**SAOUHSC_01988 (Putative tRNA (cytidine(34)-2'-O)-methyltransferase), Staphylococcus aureus**

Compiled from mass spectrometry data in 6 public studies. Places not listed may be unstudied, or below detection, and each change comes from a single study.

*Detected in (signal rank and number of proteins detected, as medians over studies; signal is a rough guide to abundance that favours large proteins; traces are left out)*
- cultured cells  rank 940 of 1500 (5 studies, 380 to 980)

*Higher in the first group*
- Staphylococcus aureus USA300 JE2 strains grown in Mueller-Hinton broth | monensin-resistant mutant 3 vs susceptible parent strain | 1.4x (n=2)

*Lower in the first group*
- Staphylococcus aureus cultures exposed to acidic DMEM | pknB deletion vs wild type | 1.7x (n=4)